# TG 16:0_18:1_22:3

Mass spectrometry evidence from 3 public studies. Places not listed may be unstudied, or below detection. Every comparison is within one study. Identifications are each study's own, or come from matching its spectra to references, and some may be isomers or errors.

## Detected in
* dedifferentiated liposarcoma cells (Homo sapiens)  1 study
* U2OS cells (Homo sapiens)  1 study
* basal ganglia (Mus musculus)  1 study
* cerebellum (Mus musculus)  1 study
* cerebral cortex (Mus musculus)  1 study
* hippocampus (Mus musculus)  1 study
* hypothalamus (Mus musculus)  1 study
* medulla (Mus musculus)  1 study
* midbrain (Mus musculus)  1 study
* olfactory bulb (Mus musculus)  1 study
* pons (Mus musculus)  1 study
* thalamus (Mus musculus)  1 study

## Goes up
* dimerizer (8 h) vs untreated — human U2OS osteosarcoma cells expressing Dmr-PERK — 2.7-fold (n=3)
* dimerizer (24 h) vs untreated — human U2OS osteosarcoma cells expressing Dmr-PERK — 6.1-fold (n=3)